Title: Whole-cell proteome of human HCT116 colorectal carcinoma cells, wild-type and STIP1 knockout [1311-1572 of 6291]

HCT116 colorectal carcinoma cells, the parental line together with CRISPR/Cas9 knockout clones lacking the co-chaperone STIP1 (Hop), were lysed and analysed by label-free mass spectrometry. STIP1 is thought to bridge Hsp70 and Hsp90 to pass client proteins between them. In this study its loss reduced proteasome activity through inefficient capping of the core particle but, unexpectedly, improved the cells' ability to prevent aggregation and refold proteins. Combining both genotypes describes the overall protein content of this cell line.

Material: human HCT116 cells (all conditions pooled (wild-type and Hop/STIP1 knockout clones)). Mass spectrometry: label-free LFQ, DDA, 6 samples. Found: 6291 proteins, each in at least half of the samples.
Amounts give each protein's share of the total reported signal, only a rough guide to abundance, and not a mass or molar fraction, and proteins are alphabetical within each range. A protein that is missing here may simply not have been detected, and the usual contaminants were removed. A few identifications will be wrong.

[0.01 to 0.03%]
  AAAS (Aladin) [Q9NRG9]
  ABCF1 (ATP-binding cassette sub-family F member 1) [Q8NE71]
  ABCF2 (ATP-binding cassette sub-family F member 2) [Q9UG63]
  ACAA1 (3-ketoacyl-CoA thiolase, peroxisomal) [P09110]
  ACOX1 (Peroxisomal acyl-coenzyme A oxidase 1) [Q15067]
  ACSL5 (Long-chain-fatty-acid--CoA ligase 5) [Q9ULC5]
  ACTL6A (Actin-like protein 6A) [O96019]
  ALDH9A1 (4-trimethylaminobutyraldehyde dehydrogenase) [P49189]
  ANXA4 (Annexin A4) [P09525]
  AP1B1 (AP-1 complex subunit beta-1) [Q10567]
  AP2M1 (AP-2 complex subunit mu) [Q96CW1]
  ARL3 (ADP-ribosylation factor-like protein 3) [P36405]
  ATP1B1 (Sodium/potassium-transporting ATPase subunit beta-1) [P05026]
  ATP2B1 (Plasma membrane calcium-transporting ATPase 1) [P20020]
  ATP5F1C (ATP synthase F(1) complex subunit gamma, mitochondrial) [P36542]
  ATP6V1E1 (V-type proton ATPase subunit E 1) [P36543]
  ATXN10 (Ataxin-10) [Q9UBB4]
  CALD1 (Caldesmon) [Q05682]
  CAMK2D (Calcium/calmodulin-dependent protein kinase type II subunit delta) [Q13557]
  CARHSP1 (Calcium-regulated heat-stable protein 1) [Q9Y2V2]
  CARM1 (Histone-arginine methyltransferase CARM1) [Q86X55]
  CCDC124 (Coiled-coil domain-containing protein 124) [Q96CT7]
  CDC73 (Parafibromin) [Q6P1J9]
  CEBPZ (CCAAT/enhancer-binding protein zeta) [Q03701]
  CHCHD2/CHCHD2P9 (Coiled-coil-helix-coiled-coil-helix domain-containing protein 2) [Q9Y6H1]
  CHTOP (Chromatin target of PRMT1 protein) [Q9Y3Y2]
  CLPP (ATP-dependent Clp protease proteolytic subunit, mitochondrial) [Q16740]
  COPZ1 (Coatomer subunit zeta-1) [P61923]
  CORO1B (Coronin-1B) [Q9BR76]
  COTL1 (Coactosin-like protein) [Q14019]
  CSTF2 (Cleavage stimulation factor subunit 2) [P33240]
  CTBP2 (C-terminal-binding protein 2) [P56545]
  CTNNBL1 (Beta-catenin-like protein 1) [Q8WYA6]
  CUTA (Protein CutA) [O60888]
  DCAF1 (DDB1- and CUL4-associated factor 1) [Q9Y4B6]
  DDX56 (Probable ATP-dependent RNA helicase DDX56) [Q9NY93]
  DIDO1 (Death-inducer obliterator 1) [Q9BTC0]
  DLG1 (Disks large homolog 1) [Q12959]
  DLST (Dihydrolipoyllysine-residue succinyltransferase component of 2-oxoglutarate dehydrogenase complex, mitochondrial) [P36957]
  DNAJC9 (DnaJ homolog subfamily C member 9) [Q8WXX5]
  DOHH (Deoxyhypusine hydroxylase) [Q9BU89]
  ECH1 (Delta(3,5)-Delta(2,4)-dienoyl-CoA isomerase, mitochondrial) [Q13011]
  EDF1 (Endothelial differentiation-related factor 1) [O60869]
  EEA1 (Early endosome antigen 1) [Q15075]
  EEF1E1 (Eukaryotic translation elongation factor 1 epsilon-1) [O43324]
  EFHD2 (EF-hand domain-containing protein D2) [Q96C19]
  EIF2AK2 (Interferon-induced, double-stranded RNA-activated protein kinase) [P19525]
  EMG1 (Ribosomal RNA small subunit methyltransferase NEP1) [Q92979]
  ESF1 (ESF1 homolog) [Q9H501]
  ESYT2 (Extended synaptotagmin-2) [A0FGR8]
  EVPL (Envoplakin) [Q92817]
  F11R (Junctional adhesion molecule A) [Q9Y624]
  FAM98B (Protein FAM98B) [Q52LJ0]
  FKBP2 (Peptidyl-prolyl cis-trans isomerase FKBP2) [P26885]
  FKBP5 (Peptidyl-prolyl cis-trans isomerase FKBP5) [Q13451]
  FTO (Alpha-ketoglutarate-dependent dioxygenase FTO) [Q9C0B1]
  GAPVD1 (GTPase-activating protein and VPS9 domain-containing protein 1) [Q14C86]
  GAR1 (H/ACA ribonucleoprotein complex subunit 1) [Q9NY12]
  GATAD2B (Transcriptional repressor p66-beta) [Q8WXI9]
  GGH (Gamma-glutamyl hydrolase) [Q92820]
  GPHN (Gephyrin) [Q9NQX3]
  GTF3C1 (General transcription factor 3C polypeptide 1) [Q12789]
  HGS (Hepatocyte growth factor-regulated tyrosine kinase substrate) [O14964]
  HLA-C (HLA class I histocompatibility antigen, C alpha chain) [P10321]
  HTATSF1 (17S U2 SnRNP complex component HTATSF1) [O43719]
  HYPK (Huntingtin-interacting protein K) [Q9NX55]
  IK (Protein Red) [Q13123]
  IL18 (Interleukin-18) [Q14116]
  ILKAP (Integrin-linked kinase-associated serine/threonine phosphatase 2C) [Q9H0C8]
  IMPA1 (Inositol monophosphatase 1) [P29218]
  INF2 (Inverted formin-2) [Q27J81]
  ITPA (Inosine triphosphate pyrophosphatase) [Q9BY32]
  JPT2 (Jupiter microtubule associated homolog 2) [Q9H910]
  KIAA1671 (Uncharacterized protein KIAA1671) [Q9BY89]
  KIF2C (Kinesin-like protein KIF2C) [Q99661]
  KIF4A (Chromosome-associated kinesin KIF4A) [O95239]
  LARP4 (La-related protein 4) [Q71RC2]
  LPP (Lipoma-preferred partner) [Q93052]
  MIA3 (Transport and Golgi organization protein 1 homolog) [Q5JRA6]
  MISP (Mitotic interactor and substrate of PLK1) [Q8IVT2]
  MIX23 (Protein MIX23) [Q4VC31]
  MOV10 (Helicase MOV-10) [Q9HCE1]
  MPST (3-mercaptopyruvate sulfurtransferase) [P25325]
  MRPS30 (Large ribosomal subunit protein mL65) [Q9NP92]
  MRPS35 (Small ribosomal subunit protein mS35) [P82673]
  MSH6 (DNA mismatch repair protein Msh6) [P52701]
  MTA2 (Metastasis-associated protein MTA2) [O94776]
  MTCH2 (Mitochondrial carrier homolog 2) [Q9Y6C9]
  MYH14 (Myosin-14) [Q7Z406]
  NAA50 (N-alpha-acetyltransferase 50) [Q9GZZ1]
  NAPRT (Nicotinate phosphoribosyltransferase) [Q6XQN6]
  NAXE (NAD(P)H-hydrate epimerase) [Q8NCW5]
  NCKAP1 (Nck-associated protein 1) [Q9Y2A7]
  NCLN (BOS complex subunit NCLN) [Q969V3]
  NDUFS6 (NADH dehydrogenase [ubiquinone] iron-sulfur protein 6, mitochondrial) [O75380]
  NDUFV2 (NADH dehydrogenase [ubiquinone] flavoprotein 2, mitochondrial) [P19404]
  NELFB (Negative elongation factor B) [Q8WX92]
  NHP2 (H/ACA ribonucleoprotein complex subunit 2) [Q9NX24]
  NLN (Neurolysin, mitochondrial) [Q9BYT8]
  NME1 (Nucleoside diphosphate kinase A) [P15531]
  NMT1 (Glycylpeptide N-tetradecanoyltransferase 1) [P30419]
  NT5E (5'-nucleotidase) [P21589]
  NUDT19 (Acyl-coenzyme A diphosphatase NUDT19) [A8MXV4]
  NUFIP2 (FMR1-interacting protein NUFIP2) [Q7Z417]
  NUP160 (Nuclear pore complex protein Nup160) [Q12769]
  NUTF2 (Nuclear transport factor 2) [P61970]
  OGT (UDP-N-acetylglucosamine--peptide N-acetylglucosaminyltransferase 110 kDa subunit) [O15294]
  PAF1 (RNA polymerase II-associated factor 1 homolog) [Q8N7H5]
  PALLD (Palladin) [Q8WX93]
  PDCD5 (Programmed cell death protein 5) [O14737]
  PDE12 (2',5'-phosphodiesterase 12) [Q6L8Q7]
  PDXK (Pyridoxal kinase) [O00764]
  PFDN1 (Prefoldin subunit 1) [O60925]
  PGM2 (Phosphopentomutase) [Q96G03]
  PGRMC1 (Membrane-associated progesterone receptor component 1) [O00264]
  PHF5A (PHD finger-like domain-containing protein 5A) [Q7RTV0]
  PLXNB2 (Plexin-B2) [O15031]
  POLR1A (DNA-directed RNA polymerase I subunit RPA1) [O95602]
  POLR1C (DNA-directed RNA polymerases I and III subunit RPAC1) [O15160]
  POLR2C (DNA-directed RNA polymerase II subunit RPB3) [P19387]
  PPFIBP1 (Liprin-beta-1) [Q86W92]
  PPL (Periplakin) [O60437]
  PPP6R3 (Serine/threonine-protein phosphatase 6 regulatory subunit 3) [Q5H9R7]
  PREP (Prolyl endopeptidase) [P48147]
  PRRC2A (Protein PRRC2A) [P48634]
  PSMA3 (Proteasome subunit alpha type-3) [P25788]
  PSMD8 (26S proteasome non-ATPase regulatory subunit 8) [P48556]
  PUS7 (Pseudouridylate synthase 7 homolog) [Q96PZ0]
  PWP2 (Periodic tryptophan protein 2 homolog) [Q15269]
  RAB10 (Ras-related protein Rab-10) [P61026]
  RBM28 (RNA-binding protein 28) [Q9NW13]
  RFC1 (Replication factor C subunit 1) [P35251]
  RFC2 (Replication factor C subunit 2) [P35250]
  RPL34 (Large ribosomal subunit protein eL34) [P49207]
  RPRD1A (Regulation of nuclear pre-mRNA domain-containing protein 1A) [Q96P16]
  RPS24 (Small ribosomal subunit protein eS24) [P62847]
  S100A16 (Protein S100-A16) [Q96FQ6]
  SAE1 (SUMO-activating enzyme subunit 1) [Q9UBE0]
  SARS2 (Serine--tRNA ligase, mitochondrial) [Q9NP81]
  SCFD1 (Sec1 family domain-containing protein 1) [Q8WVM8]
  SDF4 (45 kDa calcium-binding protein) [Q9BRK5]
  SEC16A (Protein transport protein Sec16A) [O15027]
  SEC61A1 (Protein transport protein Sec61 subunit alpha isoform 1) [P61619]
  SERPINB6 (Serpin B6) [P35237]
  SERPINB9 (Serpin B9) [P50453]
  SH3GL1 (Endophilin-A2) [Q99961]
  SIN3A (Paired amphipathic helix protein Sin3a) [Q96ST3]
  SKIC8 (Superkiller complex protein 8) [Q9GZS3]
  SMCHD1 (Structural maintenance of chromosomes flexible hinge domain-containing protein 1) [A6NHR9]
  SNX1 (Sorting nexin-1) [Q13596]
  SQSTM1 (Sequestosome-1) [Q13501]
  SRSF5 (Serine/arginine-rich splicing factor 5) [Q13243]
  SRSF8 (Serine/arginine-rich splicing factor 8) [Q9BRL6]
  SSR1 (Translocon-associated protein subunit alpha) [P43307]
  STXBP2 (Syntaxin-binding protein 2) [Q15833]
  SUCLG2 (Succinate--CoA ligase [GDP-forming] subunit beta, mitochondrial) [Q96I99]
  TACO1 (Translational activator of cytochrome c oxidase 1) [Q9BSH4]
  TBCD (Tubulin-specific chaperone D) [Q9BTW9]
  TBL1XR1 (F-box-like/WD repeat-containing protein TBL1XR1) [Q9BZK7]
  TERF2IP (Telomeric repeat-binding factor 2-interacting protein 1) [Q9NYB0]
  TMA16 (Translation machinery-associated protein 16) [Q96EY4]
  TNPO3 (Transportin-3) [Q9Y5L0]
  TPP2 (Tripeptidyl-peptidase 2) [P29144]
  TRMT112 (Multifunctional methyltransferase subunit TRM112-like protein) [Q9UI30]
  TST (Thiosulfate sulfurtransferase) [Q16762]
  TSTD1 (Thiosulfate:glutathione sulfurtransferase) [Q8NFU3]
  TUBA1A/TUBA3E (Tubulin alpha-1A chain) [Q71U36]
  TWF1 (Twinfilin-1) [Q12792]
  TWF2 (Twinfilin-2) [Q6IBS0]
  UBAP2 (Ubiquitin-associated protein 2) [Q5T6F2]
  UBE2K (Ubiquitin-conjugating enzyme E2 K) [P61086]
  UBE2V1 (Ubiquitin-conjugating enzyme E2 variant 1) [Q13404]
  UMPS (Uridine 5'-monophosphate synthase) [P11172]
  UTP20 (Small subunit processome component 20 homolog) [O75691]
  VIRMA (Protein virilizer homolog) [Q69YN4]
  VPS4B (Vacuolar protein sorting-associated protein 4B) [O75351]
  WDR75 (WD repeat-containing protein 75) [Q8IWA0]
  YARS2 (Tyrosine--tRNA ligase, mitochondrial) [Q9Y2Z4]
  YTHDF2 (YTH domain-containing family protein 2) [Q9Y5A9]
  ZNF207 (BUB3-interacting and GLEBS motif-containing protein ZNF207) [O43670]

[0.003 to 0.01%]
  ABRACL (Costars family protein ABRACL) [Q9P1F3]
  ACOT9 (Acyl-coenzyme A thioesterase 9, mitochondrial) [Q9Y305]
  ADK (Adenosine kinase) [P55263]
  AGK (Acylglycerol kinase, mitochondrial) [Q53H12]
  ARPC5L (Actin-related protein 2/3 complex subunit 5-like protein) [Q9BPX5]
  ATAD3B (ATPase family AAA domain-containing protein 3B) [Q5T9A4]
  BOLA2 (BolA-like protein 2) [Q9H3K6]
  CD59 (CD59 glycoprotein) [P13987]
  CDK2 (Cyclin-dependent kinase 2) [P24941]
  CRKL (Crk-like protein) [P46109]
  CSTF2T (Cleavage stimulation factor subunit 2 tau variant) [Q9H0L4]
  CYP4F22 (Ultra-long-chain fatty acid omega-hydroxylase) [Q6NT55]
  DAP3 (Small ribosomal subunit protein mS29) [P51398]
  DDX39A (ATP-dependent RNA helicase DDX39A) [O00148]
  DRG1 (Developmentally-regulated GTP-binding protein 1) [Q9Y295]
  DTYMK (Thymidylate kinase) [P23919]
  DYNLL1 (Dynein light chain 1, cytoplasmic) [P63167]
  EDC3 (Enhancer of mRNA-decapping protein 3) [Q96F86]
  GNL2 (Nucleolar GTP-binding protein 2) [Q13823]
  HELLS (Lymphoid-specific helicase) [Q9NRZ9]
  HMGCS1 (Hydroxymethylglutaryl-CoA synthase, cytoplasmic) [Q01581]
  KPNA4 (Importin subunit alpha-3) [O00629]
  LACTB2 (Endoribonuclease LACTB2) [Q53H82]
  LAMP1 (Lysosome-associated membrane glycoprotein 1) [P11279]
  LAMTOR1 (Ragulator complex protein LAMTOR1) [Q6IAA8]
  LARP4B (La-related protein 4B) [Q92615]
  LIN7C (Protein lin-7 homolog C) [Q9NUP9]
  MCTS1 (Malignant T-cell-amplified sequence 1) [Q9ULC4]
  MIPEP (Mitochondrial intermediate peptidase) [Q99797]
  MRPS16 (Small ribosomal subunit protein bS16m) [Q9Y3D3]
  MRPS23 (Small ribosomal subunit protein mS23) [Q9Y3D9]
  MRRF (Ribosome-recycling factor, mitochondrial) [Q96E11]
  MVD (Diphosphomevalonate decarboxylase) [P53602]
  MYL1/MYL3 (Myosin light chain 1/3, skeletal muscle isoform) [P05976]
  NDUFA10 (NADH dehydrogenase [ubiquinone] 1 alpha subcomplex subunit 10, mitochondrial) [O95299]
  NDUFB10 (NADH dehydrogenase [ubiquinone] 1 beta subcomplex subunit 10) [O96000]
  NDUFB9 (NADH dehydrogenase [ubiquinone] 1 beta subcomplex subunit 9) [Q9Y6M9]
  NFXL1 (NF-X1-type zinc finger protein NFXL1) [Q6ZNB6]
  NOC2L (Nucleolar complex protein 2 homolog) [Q9Y3T9]
  NOP16 (Nucleolar protein 16) [Q9Y3C1]
  NUP107 (Nuclear pore complex protein Nup107) [P57740]
  NUP214 (Nuclear pore complex protein Nup214) [P35658]
  NXN (Nucleoredoxin) [Q6DKJ4]
  PM20D2 (Xaa-Arg dipeptidase) [Q8IYS1]
  POGZ (Pogo transposable element with ZNF domain) [Q7Z3K3]
  PPP1CB (Serine/threonine-protein phosphatase PP1-beta catalytic subunit) [P62140]
  PPP1R14B (Protein phosphatase 1 regulatory subunit 14B) [Q96C90]
  PPP1R9B (Neurabin-2) [Q96SB3]
  PPP5C (Serine/threonine-protein phosphatase 5) [P53041]
  RBM12 (RNA-binding protein 12) [Q9NTZ6]
  RBP1 (Retinol-binding protein 1) [P09455]
  RNF40 (E3 ubiquitin-protein ligase BRE1B) [O75150]
  RPL35A (Large ribosomal subunit protein eL33) [P18077]
  RPL7L1 (Ribosomal protein uL30-like) [Q6DKI1]
  RPS6KA1 (Ribosomal protein S6 kinase alpha-1) [Q15418]
  SAMM50 (Sorting and assembly machinery component 50 homolog) [Q9Y512]
  SEPHS1 (Selenide, water dikinase 1) [P49903]
  SLC2A1 (Solute carrier family 2, facilitated glucose transporter member 1) [P11166]
  SLTM (SAFB-like transcription modulator) [Q9NWH9]
  SMARCC2 (SWI/SNF complex subunit SMARCC2) [Q8TAQ2]
  SMU1 (WD40 repeat-containing protein SMU1) [Q2TAY7]
  SNRPC (U1 small nuclear ribonucleoprotein C) [P09234]
  SNRPE (Small nuclear ribonucleoprotein E) [P62304]
  SPINT1 (Kunitz-type protease inhibitor 1) [O43278]
  SRM (Spermidine synthase) [P19623]
  TECR (Very-long-chain enoyl-CoA reductase) [Q9NZ01]
  TMEM43 (Transmembrane protein 43) [Q9BTV4]
  TOR1AIP2 (Torsin-1A-interacting protein 2) [Q8NFQ8]
  TSN (Translin) [Q15631]
  TSNAX (Translin-associated protein X) [Q99598]
  TSPO (Translocator protein) [P30536]
  TXLNA (Alpha-taxilin) [P40222]
  UBQLN4 (Ubiquilin-4) [Q9NRR5]
  UBXN1 (UBX domain-containing protein 1) [Q04323]
  UROD (Uroporphyrinogen decarboxylase) [P06132]
  USP15 (Ubiquitin carboxyl-terminal hydrolase 15) [Q9Y4E8]
  VAMP3 (Vesicle-associated membrane protein 3) [Q15836]
  VPS26A (Vacuolar protein sorting-associated protein 26A) [O75436]
  VPS29 (Vacuolar protein sorting-associated protein 29) [Q9UBQ0]
  WDHD1 (WD repeat and HMG-box DNA-binding protein 1) [O75717]
  XPO5 (Exportin-5) [Q9HAV4]
  ZC3HAV1 (Zinc finger CCCH-type antiviral protein 1) [Q7Z2W4]